## Homo sapiens PATE1 – Prostate and testis expressed protein 1

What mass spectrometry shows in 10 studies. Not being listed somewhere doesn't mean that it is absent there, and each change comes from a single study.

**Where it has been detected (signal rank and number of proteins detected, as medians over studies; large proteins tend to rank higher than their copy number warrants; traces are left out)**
* seminal plasma  rank 38 of 780 (1 study)
* semen  rank 120 of 1300 (2 studies, 32 to 220)
* sperm  rank 270 of 3300 (8 studies, middle half 220 to 360)

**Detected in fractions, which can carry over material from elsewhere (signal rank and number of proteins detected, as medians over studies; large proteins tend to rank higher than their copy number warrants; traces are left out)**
* seminal plasma, extracellular vesicles  rank 100 of 720 (1 study)